**OTX1, Homeobox protein OTX1 in Homo sapiens**

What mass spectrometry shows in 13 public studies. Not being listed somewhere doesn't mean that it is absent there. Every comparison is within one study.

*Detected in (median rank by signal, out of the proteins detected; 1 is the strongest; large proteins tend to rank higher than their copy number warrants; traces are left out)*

- THP-1 cells  rank 4100 of 6500 (2 studies, 3300 to 4800)

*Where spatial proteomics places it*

- nucleus  NCI-H1568 cells, NCI-H2009 cells, NCI-H727 cells, HEK293 cells
- nucleus, including speckles  NCI-H322 cells

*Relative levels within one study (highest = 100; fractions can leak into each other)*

- BT-549 cells 100, HCC70 cells 76, HCC1569 cells 66, HCC1187 cells 60, down to SK-BR-3 cells 23
- KARPAS-45 cells 100, DND-41 cells 72, CCRF-HSB-2 cells 66, ALL-PO cells 60, down to Kasumi-10 cells 6

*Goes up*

- early-stage non-small cell lung cancer tumours; squamous cell carcinoma vs adenocarcinoma: 1.8x (n=32)

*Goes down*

- human HepG2 hepatoma cells; acetaminophen plus interleukin-6 vs interleukin-6 alone: 2.1x (n=3)
- human NCI-H1944 lung adenocarcinoma cells; IFN-γ (24 h) vs no IFN-γ, both with PTP4A1 siRNA: 1.4x (n=3)
- human NCI-H1944 lung adenocarcinoma cells; IFN-γ (48 h) vs no IFN-γ, both with PTP4A1 siRNA: 1.6x (n=3)
- human SW1222 colorectal cancer cells; acidic pH 6.4 vs pH 7.4, both in hypoxia: 3x (n=3)

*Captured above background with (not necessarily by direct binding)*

- anti-FLAG pull-downs from human HEK Flp-In T-REx 293 cells; N-terminally FLAG-HA-tagged FAM98A pull-down vs parental cells without construct: 2x (n=3)
- anti-FLAG pull-downs from human HEK Flp-In T-REx 293 cells; N-terminally FLAG-HA-tagged FAM98B pull-down vs parental cells without construct: 2.2x (n=3)
- anti-GFP pull-downs from human HEK293 cells; GFP-NRBP1 pull-down vs wild-type cells (no GFP), both treated with 0.5 M sorbitol for 30 min: 2.3x (n=5, technical repeats)

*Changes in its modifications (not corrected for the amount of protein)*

- S337 phosphorylation (P32242): human HepG2 cells; 10% serum (10 min) vs untreated: 13x higher (n=4)